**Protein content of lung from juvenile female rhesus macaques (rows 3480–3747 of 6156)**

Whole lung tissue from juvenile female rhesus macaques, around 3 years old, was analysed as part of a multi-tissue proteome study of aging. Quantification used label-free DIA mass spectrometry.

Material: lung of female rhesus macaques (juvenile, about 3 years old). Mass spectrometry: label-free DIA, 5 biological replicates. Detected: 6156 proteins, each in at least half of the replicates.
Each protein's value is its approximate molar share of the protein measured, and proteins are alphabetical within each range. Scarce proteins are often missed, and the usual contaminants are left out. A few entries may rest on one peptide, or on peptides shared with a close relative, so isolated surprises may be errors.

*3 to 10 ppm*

| Gene or accession | Description |
| --- | --- |
| A0A1D5Q2H6 |  |
| A0A1D5Q3Y4 |  |
| A0A1D5Q6A8 |  |
| A0A1D5Q7G4 |  |
| A0A1D5Q8B0 |  |
| A0A1D5Q938 |  |
| A0A1D5Q9Q0 |  |
| A0A1D5QA49 |  |
| A0A1D5QBR3 |  |
| A0A1D5QC89 |  |
| A0A1D5QCF9 |  |
| A0A1D5QEC8 |  |
| A0A1D5QFG2 |  |
| A0A1D5QI23 | NmrA-like family domain-containing protein 1 |
| A0A1D5QIU7 |  |
| A0A1D5QJX6 |  |
| A0A1D5QKU8 |  |
| A0A1D5QPP4 |  |
| A0A1D5QTC8 |  |
| A0A1D5QUF7 |  |
| A0A1D5QV07 |  |
| A0A1D5QWD2 |  |
| A0A1D5QWW6 |  |
| A0A1D5QY08 |  |
| A0A1D5QYU1 | Selenoprotein P N-terminal domain-containing protein |
| A0A1D5QZA0 |  |
| A0A1D5QZU9 |  |
| A0A1D5R0J5 |  |
| A0A1D5R1Y1 |  |
| A0A1D5R3N5 |  |
| A0A1D5R6V8 |  |
| A0A1D5R894 |  |
| A0A1D5RAZ0 |  |
| A0A1D5RGJ9 |  |
| A0A1D5RGV2 | Ig-like domain-containing protein |
| A0A1D5RK71 |  |
| AAAS | Aladin |
| AASDHPPT | L-aminoadipate-semialdehyde dehydrogenase-phosphopantetheinyl transferase |
| AASS | Alpha-aminoadipic semialdehyde synthase, mitochondrial |
| ACACA | Acetyl-CoA carboxylase 1 |
| ACOT7 | palmitoyl-CoA hydrolase |
| AEBP1 | Adipocyte enhancer-binding protein 1 |
| APBB1IP | Amyloid beta A4 precursor protein-binding family B member 1-interacting protein |
| APH1A | Gamma-secretase subunit APH-1 |
| AQP4 | Aquaporin-4 |
| ARAF | non-specific serine/threonine protein kinase |
| ARHGAP29 | Rho GTPase-activating protein 29 |
| ARHGAP31 | Rho GTPase activating protein 31 |
| ARHGAP44 | Rho GTPase-activating protein 44 |
| ARHGEF15 | Rho guanine nucleotide exchange factor 15 |
| ARMC8 | Armadillo repeat-containing protein 8 |
| ASS1 | Argininosuccinate synthase |
| ATAT1 | Chromosome 4 C6orf136 homolog |
| ATP6V1D | V-type proton ATPase subunit D |
| ATRN | Attractin |
| B4GALT5 | glucosylceramide beta-1,4-galactosyltransferase |
| BAG5 | BAG family molecular chaperone regulator 5 |
| BCS1L | Mitochondrial chaperone BCS1 |
| BRI3 | Membrane protein BRI3 |
| BTN3A1 | RING-type E3 ubiquitin transferase |
| C6 | Complement component C6 |
| CADPS2 | Calcium dependent secretion activator 2 |
| CALCOCO2 | Calcium-binding and coiled-coil domain-containing protein 2 |
| CARS2 | Probable cysteine--tRNA ligase, mitochondrial |
| CCDC47 | PAT complex subunit CCDC47 |
| CENPV | Centromere protein V |
| CHI3L1 | Chitinase-3-like protein 1 |
| CHMP2A | Charged multivesicular body protein 2A |
| COMMD1 | COMM domain-containing protein 1 |
| COMMD5 | COMM domain-containing protein 5 |
| COPE | Coatomer subunit epsilon |
| COPG2 | Coatomer subunit gamma |
| COQ6 | Ubiquinone biosynthesis monooxygenase COQ6, mitochondrial |
| COX16 | Cytochrome c oxidase assembly protein COX16 homolog, mitochondrial |
| CPN2 | Carboxypeptidase N subunit 2 |
| CREB1 | cAMP responsive element binding protein 1 |
| CREBBP | histone acetyltransferase |
| CWF19L1 | CWF19-like protein 1 |
| CYP20A1 | Cytochrome P450 family 20 subfamily A member 1 |
| CYP4V2 | Cytochrome P450 4V2 |
| DAPK3 | non-specific serine/threonine protein kinase |
| DBT | Dihydrolipoamide acetyltransferase component of pyruvate dehydrogenase complex |
| DDX50 | ATP-dependent RNA helicase DDX50 |
| DENND1B | DENN domain containing 1B |
| DGKA | Diacylglycerol kinase |
| DYM | Dymeclin |
| EGK_02521 | GDP-fucose protein O-fucosyltransferase 1 |
| EGK_04325 | RILP-like protein 1 |
| EGK_05020 | Peroxidasin |
| EGK_06289 | Phosphatidylglycerophosphatase and protein-tyrosine phosphatase 1 |
| EGK_07722 | Endoplasmic reticulum metallopeptidase 1 |
| EGK_08372 | Cytokine receptor-like factor 3 |
| EGK_09063 | Lysosomal alpha-glucosidase |
| EGK_09382 | Bis(monoacylglycero)phosphate synthase CLN5 |
| EGK_10893 | Reticulocalbin-3 |
| EGK_11745 | Anoctamin |
| EGK_12676 | Sulfotransferase |
| EGK_13433 | Protein sidekick-1 |
| EGK_14330 | AIG1-type G domain-containing protein |
| EGK_14568 | Histone H2B |
| EGK_18238 | trans-L-3-hydroxyproline dehydratase |
| EGK_18630 | Ig-like domain-containing protein |
| EGK_19207 | NudC domain-containing protein 1 |
| EGK_19417 | Aldo-keto reductase family 1 member C3 |
| EGK_21572 | Di-N-acetylchitobiase |
| EIF2B3 | Translation initiation factor eIF2B subunit gamma |
| EIF2D | Eukaryotic translation initiation factor 2D |
| ELOVL5 | Elongation of very long chain fatty acids protein |
| ELP3 | Elongator complex protein 3 |
| EMB | Embigin |
| EMC3 | ER membrane protein complex subunit 3 |
| EPM2A | EPM2A glucan phosphatase, laforin |
| EPN2 | Epsin-2 isoform a |
| F1D892 | Anti-quaternary epitope monoclonal antibody light chain |
| F6RVB4 |  |
| F6S219 |  |
| F6SXG0 |  |
| F6T381 |  |
| F6T9P0 |  |
| F6TG20 |  |
| F6TT32 |  |
| F6TZC2 |  |
| F6U8Z4 |  |
| F6X8Z0 |  |
| F6YNU9 |  |
| F6YRM1 |  |
| F6ZZM5 |  |
| F7AS16 |  |
| F7FDP9 |  |
| F7FF32 |  |
| F7FLB4 |  |
| F7FQQ0 |  |
| F7FVD5 |  |
| F7GK25 |  |
| F7GV12 |  |
| F7H398 |  |
| F7H5B5 |  |
| F7H8I9 |  |
| F7HJI6 |  |
| FAM114A1 | Family with sequence similarity 114 member A1 |
| FBLIM1 | Filamin-binding LIM protein 1 |
| FECH | Ferrochelatase |
| FILIP1 | Filamin A interacting protein 1 |
| G3BP2 | Ras GTPase-activating protein-binding protein 2 |
| G7MLU9 |  |
| GAB1 | GRB2 associated binding protein 1 |
| GART | Trifunctional purine biosynthetic protein adenosine-3 |
| GGA2 | Golgi associated, gamma adaptin ear containing, ARF binding protein 2 |
| GLB1 | Beta-galactosidase |
| GMPR | GMP reductase |
| GNAZ | Guanine nucleotide-binding protein G(z) subunit alpha |
| GRK5 | G protein-coupled receptor kinase |
| GTF2B | Transcription initiation factor IIB |
| GTF3C3 | General transcription factor 3C polypeptide 3 isoform 1 |
| GZMB | Granzyme B |
| H6PD | Hexose-6-phosphate dehydrogenase/glucose 1-dehydrogenase |
| HECTD3 | E3 ubiquitin-protein ligase HECTD3 |
| HSDL1 | Inactive hydroxysteroid dehydrogenase-like protein 1 |
| HTATSF1 | 17S U2 SnRNP complex component HTATSF1 |
| I2CTS7 |  |
| IGFBP7 | Insulin-like growth factor-binding protein 7 |
| IMPA2 | Inositol-1-monophosphatase |
| ITGB4 | Integrin beta |
| ITLN1 | Intelectin 1 |
| ITPA | Inosine triphosphate pyrophosphatase |
| ITPK1 | Inositol-tetrakisphosphate 1-kinase |
| KIF2A | Kinesin-like protein |
| KIF3B | Kinesin-like protein |
| LACTB2 | Endoribonuclease LACTB2 |
| LAMC3 | Laminin subunit gamma-3 |
| LCLAT1 | Lysocardiolipin acyltransferase 1 |
| LOC712324 | COMM domain containing 4 |
| LRRC32 | Transforming growth factor beta activator LRRC32 |
| LRRC8A | Volume-regulated anion channel subunit LRRC8A |
| MAPKAPK2 | non-specific serine/threonine protein kinase |
| MFAP1 | Microfibril associated protein 1 |
| MGMT | Methylated-DNA--protein-cysteine methyltransferase |
| MMS19 | MMS19 nucleotide excision repair protein |
| MRE11 | Double-strand break repair protein |
| MRPL45 | Large ribosomal subunit protein mL45 |
| MRPS18A | Large ribosomal subunit protein mL66 |
| MRPS24 | Upregulator of cell proliferation |
| MSI2 | Musashi RNA binding protein 2 |
| MTFR1L | Mitochondrial fission regulator |
| MYG1 | MYG1 exonuclease |
| MZB1 | Plasma cell-induced resident endoplasmic reticulum protein |
| NAT10 | RNA cytidine acetyltransferase |
| NCEH1 | Neutral cholesterol ester hydrolase 1 |
| NCOA5 | Nuclear receptor coactivator 5 |
| NDUFV3 | NADH:ubiquinone oxidoreductase subunit V3 |
| NFS1 | Cysteine desulfurase |
| NHERF1 | Na(+)/H(+) exchange regulatory cofactor NHE-RF1 |
| NKIRAS2 | NF-kappa-B inhibitor-interacting Ras-like protein 2 |
| NOL3 | Nucleolar protein 3 |
| NOP2 | Nucleolar protein 1 |
| NQO2 | Ribosyldihydronicotinamide dehydrogenase [quinone] |
| NRBP1 | Nuclear receptor-binding protein |
| NUP205 | Nucleoporin 205 |
| NUP214 | Nuclear pore complex protein Nup214 |
| PARP14 | Poly [ADP-ribose] polymerase |
| PCID2 | PCI domain-containing protein 2 |
| PCIF1 | mRNA (2'-O-methyladenosine-N(6)-)-methyltransferase |
| PCTP | Phosphatidylcholine transfer protein |
| PDCL | Phosducin-like protein |
| PELP1 | Proline, glutamate and leucine rich protein 1 |
| PHACTR1 | Phosphatase and actin regulator |
| PHYKPL | 5-phosphohydroxy-L-lysine phospho-lyase |
| PIGN | GPI ethanolamine phosphate transferase 1 |
| PIPOX | Peroxisomal sarcosine oxidase |
| PKD1L3 | Polycystin-1-like protein 3 |
| PLCB1 | 1-phosphatidylinositol 4,5-bisphosphate phosphodiesterase |
| PLCG2 | 1-phosphatidylinositol 4,5-bisphosphate phosphodiesterase gamma |
| PLEKHF2 | Pleckstrin homology domain-containing family F member 2 |
| PNPT1 | Polyribonucleotide nucleotidyltransferase 1, mitochondrial |
| POLR2G | DNA-directed RNA polymerase subunit |
| POLR2H | DNA-directed RNA polymerases I, II, and III subunit RPABC3 |
| PPM1G | protein-serine/threonine phosphatase |
| PPOX | Protoporphyrinogen oxidase |
| PRKD2 | Serine/threonine-protein kinase |
| PRKRA | Protein activator of interferon induced protein kinase EIF2AK2 |
| PROZ | Vitamin K-dependent protein Z |
| PRPF31 | U4/U6 small nuclear ribonucleoprotein Prp31 |
| PRPF38A | Pre-mRNA-splicing factor 38A |
| PTPN12 | Tyrosine-protein phosphatase non-receptor type 12 |
| RAA1 | Angiogenin |
| RABGAP1 | Rab GTPase-activating protein 1 |
| RABL3 | Rab-like protein 3 |
| RBFOX2 | RNA binding protein fox-1 homolog 2 |
| RBM10 | RNA binding motif protein 10 |
| RBMS3 | RNA binding motif single stranded interacting protein 3 |
| RNF130 | Ring finger protein 130 |
| RNF181 | E3 ubiquitin-protein ligase RNF181 |
| RTKN2 | Rhotekin-2 |
| SEC24A | SEC24 homolog A, COPII coat complex component |
| SEC24D | SEC24 homolog D, COPII coat complex component |
| SEMA5A | Semaphorin-5A |
| SERINC3 | Serine incorporator 3 |
| SETD7 | Histone-lysine N-methyltransferase SETD7 |
| SF3B6 | Splicing factor 3B subunit 6 |
| SH3BP4 | SH3 domain-binding protein 4 |
| SHFL | Shiftless antiviral inhibitor of ribosomal frameshifting |
| SLC26A2 | Sulfate transporter |
| SPTLC2 | serine C-palmitoyltransferase |
| SRPRA | Signal recognition particle receptor subunit alpha |
| STARD13 | StAR-related lipid transfer protein 13 |
| SUPT6H | Transcription elongation factor SPT6 |
| SYVN1 | E3 ubiquitin-protein ligase synoviolin |
| TBK1 | Serine/threonine-protein kinase TBK1 |
| TCOF1 | Treacle ribosome biosis factor 1 |
| TEP1 | Telomerase protein component 1 |
| TFRC | Transferrin receptor protein 1 |
| THSD1 | Thrombospondin type 1 domain containing 1 |
| TIA1 | TIA1 cytotoxic granule associated RNA binding protein |
| TMED1 | Transmembrane p24 trafficking protein 1 |
| TMEM68 | Transmembrane protein 68 |
| TMX3 | Protein disulfide-isomerase TMX3 |
| TRAPPC8 | Trafficking protein particle complex subunit 8 |
| TSG101 | Tumor susceptibility 101 |
| UBA7 | Ubiquitin-like modifier-activating enzyme 7 |
| VIRMA | Vir like m6A methyltransferase associated |
| VPS52 | Vacuolar protein sorting-associated protein 52 homolog |
| WDR37 | WD repeat-containing protein 37 |
| WDR44 | WD repeat-containing protein 44 |
| WDR5 | WD repeat domain 5 |
| WNK1 | non-specific serine/threonine protein kinase |
| ZBED1 | Polyprenol dehydrogenase |
| ZCCHC8 | Zinc finger CCHC domain-containing protein 8 |
| ZMPSTE24 | CAAX prenyl protease |